## PDZ and LIM domain protein 7 (PDLIM7) in Homo sapiens [Q9NR12] (entries 1 to 257 of 1030)

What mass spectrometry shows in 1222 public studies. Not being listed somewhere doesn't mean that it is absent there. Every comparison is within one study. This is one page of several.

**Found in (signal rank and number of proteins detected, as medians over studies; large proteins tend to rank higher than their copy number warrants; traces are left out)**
- colon submucosa/wall	#74 of 3000 (1 study)
- femoral artery	#87 of 3600 (1 study)
- thoracic aorta	#130 of 6800 (1 study)
- HFFF2 cells	#140 of 6700 (1 study)
- olfactory neuroepithelial cells	#94 of 2900 (1 study)
- mesangial cells	#170 of 6800 (1 study)
- bone marrow mesenchymal stromal cells	#140 of 4800 (2 studies, 140 to 160)
- infrarenal aorta	#120 of 2300 (1 study)
- iPSC-derived endothelial cells	#220 of 6700 (1 study)
- appendix	#120 of 2000 (1 study)
- type 2 skeletal muscle fibers	#120 of 1900 (1 study)
- fibroblasts (Homo sapiens with Murine respirovirus)	#250 of 7300 (1 study)
- osteoblasts	#250 of 7100 (1 study)
- gastric tumor stroma	#120 of 1500 (1 study)
- cancer-associated fibroblasts	#250 of 6700 (2 studies, 150 to 350)
- cardiac fibroblasts	#180 of 3200 (2 studies, 150 to 200)
- carotid atherosclerotic plaque	#170 of 3000 (2 studies, 160 to 190)
- BJ-5ta cells	#270 of 6400 (1 study)
- HFFF-TERT fibroblasts	#280 of 6900 (2 studies, 250 to 300)
- fibroblasts (Homo sapiens with Human betaherpesvirus 5)	#280 of 6900 (1 study)
- aortic smooth muscle cells	#250 of 5300 (1 study)
- menstrual blood-derived mesenchymal stem cells	#120 of 1300 (1 study)
- ARPE-19 cells	#280 of 6600 (2 studies, 140 to 410)
- bone marrow-derived mesenchymal stromal cells	#88 of 650 (1 study)
- fibroblasts	#270 of 5700 (6 studies, 110 to 680)
- RPTEC/TERT1 cells	#210 of 3300 (2 studies, 200 to 220)
- HFFF-TERT fibroblasts (Homo sapiens with Vaccinia virus)	#300 of 6900 (2 studies, 280 to 330)
- KURAMOCHI cells	#270 of 5100 (1 study)
- mesenchymal stem cells	#270 of 4800 (4 studies, 250 to 560)
- skeletal muscle fibers	#180 of 2200 (7 studies, 44 to 490)
- NCH82 cells	#200 of 2600 (1 study)
- umbilical artery	#87 of 500 (1 study)
- dental pulp stem cells	#260 of 4400 (1 study)
- myoblasts (Homo sapiens with Zika virus)	#230 of 3300 (1 study)
- platelets	#230 of 3100 (7 studies, 160 to 2200)
- pancreatic tumor	#290 of 5100 (4 studies, 210 to 670)
- HK-2 cells (Homo sapiens with Severe acute respiratory syndrome coronavirus 2)	#270 of 4300 (1 study)
- kidney tubular epithelial cells	#400 of 9200 (1 study)
- HFF-1 cells (Homo sapiens with Monkeypox virus)	#240 of 3000 (1 study)
- blood outgrowth endothelial cells	#400 of 8300 (1 study)
- spleen	#250 of 3200 (1 study)
- prostate	#220 of 2500 (5 studies, 95 to 2200)
- HFFF-TERT fibroblasts (Homo sapiens with Human betaherpesvirus 5)	#370 of 7000 (2 studies, 170 to 580)
- lentoid bodies	#420 of 8700 (1 study)
- MRC-5 cells (Homo sapiens with Simian adenovirus Y25 with Severe acute respiratory syndrome coronavirus 2)	#350 of 5900 (1 study)
- astrocytes (Homo sapiens with Severe acute respiratory syndrome coronavirus 2)	#340 of 5600 (1 study)
- dermal fibroblasts	#340 of 5300 (10 studies, middle half 220 to 450)
- LX-2 cells	#400 of 7300 (2 studies, 240 to 570)
- aortic valve	#300 of 3800 (1 study)
- C-28/I2 cells	#300 of 3800 (1 study)
- endothelial colony forming cells	#450 of 8300 (1 study)
- HMC3 cells	#440 of 8100 (2 studies, 300 to 580)
- glomeruli	#200 of 1600 (3 studies, 190 to 220)
- blood platelets	#250 of 2600 (4 studies, 130 to 510)
- neuroepithelial stem cells	#280 of 3200 (1 study)
- WI-38 cells	#250 of 2500 (1 study)
- TIG-3 cells	#410 of 6700 (1 study)
- SK-N-SH cells (Homo sapiens with Severe acute respiratory syndrome coronavirus 2)	#340 of 4600 (1 study)
- KGN cells	#320 of 4100 (3 studies, 250 to 350)
- uterosacral ligament	#150 of 870 (1 study)
- pancreatic tumor stroma	#220 of 1900 (1 study)
- seminal vesicle	#220 of 1800 (1 study)
- 1BR3-hTERT cells	#450 of 7400 (1 study)
- hTERT-BJ-5ta fibroblasts	#260 of 2300 (1 study)
- coronary artery smooth muscle cells	#320 of 3600 (2 studies, 300 to 350)
- medulla-derived Silk-Ovarioids	#130 of 580 (1 study)
- IMR-90 cells	#470 of 7500 (1 study)
- luminal progenitor cells	#420 of 5800 (1 study)
- hepatic stellate cells	#440 of 6400 (1 study)
- Hs68 cells	#190 of 1200 (1 study)
- lung endothelial cells	#510 of 8500 (1 study)
- MRC-5 cells	#330 of 3500 (3 studies, 310 to 340)
- bronchial epithelial cells (Homo sapiens with Severe acute respiratory syndrome coronavirus 2)	#410 of 5400 (1 study)
- cardiac endothelial cells	#520 of 8400 (1 study)
- carotid artery	#210 of 1300 (2 studies, 190 to 220)
- tumor	#460 of 6200 (1 study)
- low-grade serous ovarian carcinoma cell lines	#430 of 5500 (1 study)
- arterial media	#150 of 670 (1 study)
- skeletal muscle	#270 of 2100 (16 studies, middle half 210 to 360)
- foreskin fibroblasts	#320 of 3000 (3 studies, 310 to 800)
- skin fibroblasts	#360 of 3800 (9 studies, middle half 280 to 600)
- HFF-1 cells	#410 of 4700 (4 studies, 240 to 740)
- myoblasts	#310 of 2700 (2 studies, 240 to 380)
- hTERT RPE-1 cells	#500 of 7100 (3 studies, 460 to 720)
- ERα-CALUX cells	#410 of 4700 (1 study)
- bronchial epithelial cells (Homo sapiens with Severe acute respiratory syndrome-related coronavirus)	#440 of 5400 (1 study)
- HPNE cells	#420 of 4900 (1 study)
- brain endothelial cells	#560 of 8500 (1 study)
- HFF-1 cells (Homo sapiens with Human betaherpesvirus 5)	#430 of 5100 (1 study)
- liver endothelial cells	#560 of 8400 (1 study)
- astrocytes (Homo sapiens with Human immunodeficiency virus 1 with Severe acute respiratory syndrome coronavirus 2)	#460 of 5600 (1 study)
- endothelial cells	#410 of 4300 (1 study)
- kidney endothelial cells	#580 of 8500 (1 study)
- renal proximal tubular epithelial cells (Homo sapiens with BK polyomavirus)	#560 of 7500 (1 study)
- renal proximal tubular epithelial cells	#570 of 7500 (1 study)
- SCaBER cells	#480 of 5400 (1 study)
- fibroblastic foci	#300 of 2000 (2 studies, 220 to 380)
- outer foreskin	#160 of 600 (1 study)
- adipose-derived stem cells	#370 of 3100 (1 study)
- skeletal muscle interstitial fluid	#130 of 380 (1 study)
- iPSC-derived astrocytes (Homo sapiens with JC polyomavirus)	#590 of 7600 (1 study)
- meibomian gland carcinoma cells	#420 of 3800 (1 study)
- iPSC-derived myoblasts	#520 of 5700 (1 study)
- endometrial stromal cells	#240 of 1300 (1 study)
- SNU-387 cells	#560 of 6300 (2 studies, 110 to 1000)
- astrocytes	#450 of 4000 (3 studies, 150 to 470)
- bone marrow stromal cells	#380 of 2800 (2 studies, 360 to 390)
- inner foreskin	#170 of 580 (1 study)
- trophectoderm stem cells	#400 of 3000 (1 study)
- A-498 cells	#540 of 5300 (2 studies, 400 to 680)
- cortex-derived Silk-Ovarioids	#180 of 580 (1 study)
- LM2 cells	#640 of 7400 (1 study)
- GAMG cells	#640 of 7000 (2 studies, 550 to 720)
- AC16 cells (Homo sapiens with Severe acute respiratory syndrome coronavirus 2)	#500 of 4400 (1 study)
- glomerulus	#330 of 1800 (4 studies, 240 to 370)
- cholangiocytes	#660 of 7500 (1 study)
- bone marrow mesenchymal progenitor cells	#460 of 3500 (1 study)
- HBEC3-KT cells	#540 of 4600 (1 study)
- RPE1 cells	#440 of 3000 (5 studies, 190 to 620)
- SW1990 cells	#680 of 7000 (1 study)
- gingival fibroblasts (Homo sapiens with Human alphaherpesvirus 1)	#590 of 5200 (1 study)
- type 1 skeletal muscle fibers	#360 of 1900 (1 study)
- pancreatic stroma	#370 of 2000 (1 study)
- MFM223 and MDA-MB-231 cells	#690 of 6900 (1 study)
- SNU-C5 cells (Homo sapiens with Escherichia coli)	#800 of 9100 (1 study)
- muscle-tendon tissue	#460 of 3000 (1 study)
- SNU-C5 cells	#760 of 8000 (1 study)
- urinary bladder	#470 of 3100 (2 studies, 120 to 820)
- DU145 cells	#670 of 6200 (2 studies, 570 to 770)
- VL-17A cells	#670 of 6100 (1 study)
- Hs 578T cells	#650 of 5600 (2 studies, 600 to 690)
- AGS cells	#630 of 5300 (3 studies, 590 to 730)
- coronary artery endothelial cells	#540 of 3900 (4 studies, 180 to 660)
- H4 cells	#630 of 5100 (1 study)
- podocytes	#460 of 2700 (2 studies, 380 to 540)
- dermal lymphatic endothelial cells	#610 of 4600 (1 study)
- SK-MEL-147 cells	#800 of 8000 (1 study)
- metastatic pancreatic ductal adenocarcinoma tumor	#750 of 7000 (1 study)
- aortic endothelial cells	#710 of 6100 (2 studies, 560 to 870)
- DAOY cells	#710 of 5900 (2 studies, 300 to 1100)
- WPMY-1 cells	#510 of 3100 (1 study)
- 1321N1 cells	#970 of 11000 (1 study)
- HUVEC	#720 of 6000 (7 studies, 320 to 1400)
- fibroblasts (Homo sapiens with human cytomegalovirus)	#760 of 6600 (1 study)
- mitral valve	#400 of 1900 (2 studies, 230 to 580)
- SKOV3-IP1 cells	#750 of 6300 (1 study)
- SNU-423 cells	#770 of 6600 (1 study)
- bone marrow mesenchymal stem cells	#600 of 4000 (3 studies, 540 to 800)
- synovial fibroblasts	#610 of 4100 (2 studies, 580 to 630)
- EA.hy926 cells	#850 of 7900 (2 studies, 830 to 880)
- internal thoracic artery endothelial cells	#530 of 3000 (1 study)
- Caki-2 cells	#550 of 3300 (1 study)
- occipital artery	#630 of 4200 (1 study)
- DKFZ-BT40 cells	#730 of 5600 (1 study)
- temporal artery	#640 of 4200 (1 study)
- JHOC-5 cells	#820 of 6900 (2 studies, 740 to 890)
- left atrial appendage	#460 of 2200 (1 study)
- HPDE cells	#500 of 2500 (1 study)
- placental villi	#570 of 3200 (1 study)
- left atrium	#730 of 5300 (1 study)
- umbilical vein endothelial cells	#650 of 4100 (6 studies, 510 to 1700)
- dermal microvascular endothelial cells	#840 of 6700 (2 studies, 610 to 1100)
- CaOV3 cells	#730 of 5000 (1 study)
- CFPAC-1 cells	#480 of 2200 (2 studies, 470 to 500)
- Calu-3 cells (Homo sapiens with Severe acute respiratory syndrome coronavirus 2)	#890 of 7400 (4 studies, 690 to 1500)
- placental villi (Homo sapiens with Zika virus)	#590 of 3200 (1 study)
- LM3 cells	#760 of 5300 (1 study)
- bone marrow stromal stem cells	#640 of 3700 (1 study)
- SCC13 cells	#700 of 4400 (1 study)
- osteosarcoma cells	#890 of 7100 (1 study)
- PANC-1 and stellate cell co-culture	#500 of 2200 (1 study)
- H1975 cells	#580 of 3000 (1 study)
- lung tumor	#740 of 4700 (5 studies, 620 to 1100)
- ECRF24 cells	#620 of 3300 (1 study)
- BJ fibroblasts	#540 of 2500 (1 study)
- glioblastoma cells	#900 of 6800 (4 studies, 160 to 2700)
- H441 cells	#950 of 7600 (3 studies, 830 to 1100)
- HEL cells	#820 of 5500 (1 study)
- OKF6/TERT1 cells	#720 of 4100 (1 study)
- cytotrophoblast progenitor cells	#600 of 2900 (1 study)
- coronary artery	#330 of 880 (1 study)
- peripheral blood mononuclear cells	#880 of 6300 (3 studies, 650 to 2200)
- OECM-1 cells	#910 of 6700 (1 study)
- valve interstitial cells	#980 of 7600 (1 study)
- PNT1A cells	#820 of 5300 (1 study)
- skin tumor	#910 of 6500 (1 study)
- colon	#740 of 4300 (8 studies, middle half 180 to 1500)
- HUVEC-CS cells	#870 of 5900 (1 study)
- NCI-H1650 cells	#660 of 3300 (1 study)
- HFFF-TERT fibroblasts (Homo sapiens with human cytomegalovirus)	#860 of 5800 (1 study)
- HFE145 cells	#560 of 2400 (1 study)
- RCC4 cells	#910 of 6300 (1 study)
- HFFF2 cells (Homo sapiens with Human betaherpesvirus 5)	#950 of 6800 (1 study)
- lung	#620 of 2900 (10 studies, middle half 520 to 820)
- nasal mucosa	#740 of 4000 (1 study)
- synovial membrane	#970 of 7000 (1 study)
- soleus muscle	#800 of 4700 (2 studies, 360 to 1200)
- 143B cells	#790 of 4500 (1 study)
- olfactory mucosa	#680 of 3300 (1 study)
- adrenal gland	#930 of 6300 (3 studies, 730 to 1500)
- lung microvascular endothelial cells	#800 of 4600 (1 study)
- breast lobules	#360 of 900 (1 study)
- BT40 cells	#810 of 4600 (1 study)
- hESC-derived organoids	#1000 of 7200 (1 study)
- liver metastasis	#1000 of 7000 (1 study)
- paraganglioma	#700 of 3500 (1 study)
- HaCaT cells (Homo sapiens with Human alphaherpesvirus 1)	#910 of 5800 (1 study)
- proximal tubular epithelial cells	#950 of 6400 (1 study)
- Tig120 fibroblasts	#700 of 3500 (1 study)
- pancreatic ductal adenocarcinoma xenograft (Homo sapiens with Mus musculus)	#640 of 2800 (1 study)
- PSN1 cells	#1100 of 8900 (1 study)
- SK-N-SH cells (Homo sapiens with Japanese encephalitis virus)	#690 of 3200 (1 study)
- HPAF-II cells	#630 of 2700 (3 studies, 350 to 900)
- AsPC-1 cells	#770 of 4000 (3 studies, 730 to 1200)
- myotubes	#610 of 2500 (3 studies, 400 to 800)
- SiHa cells (Homo sapiens with Human papillomavirus type 16)	#770 of 3900 (1 study)
- HT-1080 cells	#870 of 5000 (5 studies, 620 to 1000)
- A549 cells (Homo sapiens with Influenza B virus)	#900 of 5300 (1 study)
- NCI-H838 cells	#690 of 3100 (1 study)
- AC16 cells	#1000 of 6500 (2 studies, 710 to 1300)
- trigeminal ganglion	#600 of 2300 (1 study)
- brain microvascular endothelial cells	#870 of 4900 (5 studies, 640 to 1200)
- lung fibroblasts on scaffold	#250 of 390 (1 study)
- H226 cells	#710 of 3100 (1 study)
- sural nerve	#390 of 920 (1 study)
- SU.86.86 cells	#1100 of 7900 (1 study)
- A549-hACE2 cells (Homo sapiens with Severe acute respiratory syndrome coronavirus 2)	#1000 of 6700 (1 study)
- embryoid bodies	#1100 of 7200 (1 study)
- Huh7 cells	#1100 of 7000 (12 studies, middle half 600 to 1300)
- neural stem cells	#1200 of 8400 (2 studies, 920 to 1500)
- PL45 cells	#650 of 2500 (1 study)
- SaOS-2 cells	#960 of 5400 (2 studies, 680 to 1200)
- breast	#670 of 2600 (5 studies, 390 to 1200)
- urothelial cells	#1100 of 7500 (1 study)
- colon mucosa	#800 of 3700 (4 studies, 180 to 1000)
- ovarian carcinoma	#870 of 4400 (1 study)
- urothelial cells (Homo sapiens with BK polyomavirus)	#1100 of 7500 (1 study)
- ovarian tumor	#1100 of 7300 (3 studies, 1100 to 2500)
- SUM159PT cells	#990 of 5600 (6 studies, 580 to 2200)
- U2OS cells	#930 of 4800 (20 studies, middle half 600 to 1200)
- testicular peritubular cells	#670 of 2600 (2 studies, 640 to 710)
- N/TERT keratinocytes	#920 of 4700 (1 study)
- BEAS-2B cells	#970 of 5200 (2 studies, 380 to 1600)
- urothelial tumoroids	#830 of 3800 (1 study)
- HLE-B3 cells	#920 of 4600 (1 study)
- SK-N-SH cells (Homo sapiens with West Nile virus)	#760 of 3200 (1 study)
- ACHN cells	#790 of 3400 (1 study)
- A549-hACE2 cells	#1100 of 6700 (1 study)
- bile duct	#920 of 4600 (1 study)
- giant cell tumor of bone cells	#1100 of 7000 (1 study)
- PC-3 cells	#1100 of 6600 (8 studies, middle half 880 to 1400)
- SK-OV-3 cells	#800 of 3400 (6 studies, 330 to 1900)
- SK-MEL-28 cells	#1400 of 11000 (1 study)
- iPSC-derived astrocytes	#1100 of 6800 (4 studies, 240 to 1800)
- UT-7 cells	#1100 of 5900 (1 study)
- SK-N-SH cells	#790 of 3300 (1 study)
- MDA-MB-231 cells	#900 of 4300 (38 studies, middle half 740 to 1200)